Title: Zymomonas mobilis ZMO0345 Endonuclease/exonuclease/phosphatase

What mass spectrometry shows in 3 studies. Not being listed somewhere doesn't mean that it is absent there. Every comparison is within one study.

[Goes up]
cell pellets of Zymomonas mobilis ZM4 expressing Caulobacter crescentus glycosyl hydrolase GH3 | cellobiose-adapted growth vs glucose growth | 1.8-fold (n=3)
extracellular fraction (culture supernatant) of Zymomonas mobilis ZM4 expressing Caulobacter crescentus glycosyl hydrolase GH3 | cellobiose-adapted growth vs glucose growth | 1.8-fold (n=3)
extracellular fraction (culture supernatant) of Zymomonas mobilis ZM4 expressing Caulobacter crescentus glycosyl hydrolase GH3 | sucrose-adapted growth vs glucose growth | 1.9-fold (n=3)
anaerobic minimal-medium cultures of Zymomonas mobilis ZM4 grown on glucose | 6 h vs first sample during ammonium-limited shift to N2 fixation | 1.7-fold (n=3)

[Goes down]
Zymomonas mobilis ZM4 cultures grown anaerobically | 100% hydrolysate vs minimal medium | 1.8-fold (n=3)